## Arabidopsis thaliana rpoC2 (DNA-directed RNA polymerase subunit beta'') [P56764]

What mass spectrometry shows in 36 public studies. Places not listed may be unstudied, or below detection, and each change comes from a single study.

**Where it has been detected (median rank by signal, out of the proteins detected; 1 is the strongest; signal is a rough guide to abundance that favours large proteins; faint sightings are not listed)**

- embryo	no. 550 of 1900 (1 study)
- rosette	no. 1500 of 3800 (3 studies, 1000 to 1900)
- seedling	no. 1700 of 4300 (13 studies, middle half 1200 to 2200)
- leaf	no. 1500 of 3200 (3 studies, 1400 to 1800)
- shoot	no. 1900 of 4400 (5 studies, 1900 to 3600)
- whole plant	no. 2600 of 4800 (4 studies, 1100 to 3400)

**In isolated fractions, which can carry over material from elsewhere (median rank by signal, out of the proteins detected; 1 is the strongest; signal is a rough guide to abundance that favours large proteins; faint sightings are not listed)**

- inflorescence, nuclei-enriched extract	no. 320 of 3200 (1 study)
- shoot, thylakoids	no. 300 of 2600 (1 study)
- leaf, chloroplasts	no. 220 of 1400 (1 study)
- leaf, cell wall	no. 420 of 2300 (1 study)
- leaf nuclei, nuclear extract	no. 370 of 1600 (1 study)

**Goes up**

- seeds of Arabidopsis thaliana accession Col-0; imbibed (48 h) vs after-ripened seeds, monosomal fraction: 5.3× (n=3)
- seeds of Arabidopsis thaliana accession Col-0; imbibed (48 h) vs freshly harvested seeds, polysomal fraction: 13× (n=3)
- seedlings of Arabidopsis thaliana Col-0; clpc1 mutant vs wild type: 2.5× (n=3)
- whole seedlings of Arabidopsis thaliana Col-0 grown 3 days in the dark; 24 h white light vs 0 h (etiolated): 3.7× (n=3)
- whole seedlings of Arabidopsis thaliana Col-0 grown 3 days in the dark; 48 h white light vs 0 h (etiolated): 7.6× (n=3)
- whole seedlings of Arabidopsis thaliana Col-0 grown 3 days in the dark; 72 h white light vs 0 h (etiolated): 15× (n=3)
- whole seedlings of Arabidopsis thaliana Col-0 grown 3 days in the dark; 96 h white light vs 0 h (etiolated): 11× (n=3)

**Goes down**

- seeds of Arabidopsis thaliana accession Cvi-0 vs seeds of Arabidopsis thaliana accession Col-0; Cvi-0 vs Col-0, imbibed seeds, monosomal fraction: 7.9× (n=3)
- seeds of Arabidopsis thaliana accession Cvi-0 vs seeds of Arabidopsis thaliana accession Col-0; Cvi-0 vs Col-0, imbibed seeds, polysomal fraction: 6.9× (n=3)
- 3-day-old Arabidopsis thaliana seedlings; bpg2 mutant with heterozygous uS10c deletion vs wild type: 2.5× (n=3)
- 6-day-old Arabidopsis thaliana Col-0 seedlings; lincomycin vs untreated, in Col-0: quantified only in Col-0 control (n=3)
- 6-day-old Arabidopsis thaliana gun1-102 mutant seedlings; lincomycin vs untreated, in gun1-102 mutant: quantified only in gun1 control (n=3)
- Arabidopsis thaliana Col-0 plants; carbon starvation vs control with carbon: 3.3× (n=4)
- Arabidopsis thaliana Col-0 plants; nitrogen starvation vs control with nitrogen: 6.3× (n=4)
- Arabidopsis thaliana plants; carbon starvation vs control with carbon, in atg5 knockout: 4.5× (n=4)
- Arabidopsis thaliana plants; nitrogen starvation vs control with nitrogen, in atg5 knockout: 14× (n=4); this study has 4 more such comparisons

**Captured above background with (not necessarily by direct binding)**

- anti-GFP pull-downs from leaves of adult Arabidopsis thaliana plants inoculated with Pseudomonas syringae pv. tomato DC3000 hrcC-; YFP-RH3 pull-down vs untransformed control, Pst DC3000 hrcC- inoculated: 6.3× (n=3)
- anti-GFP pull-downs from leaves of adult Arabidopsis thaliana plants inoculated with Pseudomonas syringae pv. tomato DC3000 (HopZ1a); YFP-RH3 pull-down vs untransformed control, Pst DC3000 (HopZ1a) inoculated: 5.1× (n=3)
- streptavidin pull-downs of biotinylated proteins from Arabidopsis thaliana seedlings expressing TurboID; ERC1-TurboID pull-down vs TurboID alone: 7.7× (n=3)